== CHLRE_07g319300v5 (Uncharacterized protein), Chlamydomonas reinhardtii ==

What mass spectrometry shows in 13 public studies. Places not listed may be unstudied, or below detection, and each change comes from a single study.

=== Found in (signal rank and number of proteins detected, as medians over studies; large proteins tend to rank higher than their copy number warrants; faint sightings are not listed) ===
• cultured cells [#870 of 2600 (11 studies, middle half 540 to 1300)]

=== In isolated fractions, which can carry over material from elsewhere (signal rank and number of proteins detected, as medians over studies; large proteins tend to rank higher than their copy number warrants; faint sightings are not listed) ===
• cultured cells, membranes [#420 of 1800 (1 study)]

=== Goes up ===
• Chlamydomonas reinhardtii CC-4349 cells grown photoautotrophically; very low CO2 (24 h) vs high CO2, in wild type: 2.3-fold (n=6)

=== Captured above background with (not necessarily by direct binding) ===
• anti-HA pull-downs of plastid ribosomes (uL5c-HA) from Chlamydomonas reinhardtii CC-1690 cells vs anti-HA pull-downs from Chlamydomonas reinhardtii CC-1690 cells without HA-tagged protein; uL5c-HA pull-down vs untagged control, both at 25 °C: 29-fold (n=3)
• anti-HA pull-downs of plastid ribosomes (uL5c-HA) from Chlamydomonas reinhardtii CC-1690 cells vs anti-HA pull-downs from Chlamydomonas reinhardtii CC-1690 cells without HA-tagged protein; uL5c-HA pull-down vs untagged control, both after 15 min at 40 °C: 17-fold (n=3)
• anti-HA pull-downs of plastid ribosomes (uL5c-HA) from Chlamydomonas reinhardtii CC-1690 cells vs anti-HA pull-downs from Chlamydomonas reinhardtii CC-1690 cells without HA-tagged protein; uL5c-HA pull-down vs untagged control, both after 180 min at 40 °C: 140-fold (n=3)